**Tagln2 – Transgelin, Cricetulus griseus**

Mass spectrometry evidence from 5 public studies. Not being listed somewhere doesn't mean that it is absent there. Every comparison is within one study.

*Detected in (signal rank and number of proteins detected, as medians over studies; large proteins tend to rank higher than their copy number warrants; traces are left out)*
* CHO-K1 cells [#78 of 3700 (4 studies, 33 to 260)]
* CHO-K1GS cells [#300 of 4700 (1 study)]

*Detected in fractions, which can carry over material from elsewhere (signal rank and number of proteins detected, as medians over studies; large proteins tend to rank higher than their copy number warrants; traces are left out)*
* CHO-K1 cells, microvesicles [#39 of 300 (1 study)]
* CHO-K1 cells, extracellular vesicles [#79 of 280 (1 study)]
* CHO cells, culture medium [#200 of 1400 (1 study)]

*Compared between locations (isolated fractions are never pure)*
* small extracellular vesicles vs microvesicles, logarithmic phase [Cricetulus griseus CHO-K1 cells]: 2.7-fold lower (n=2)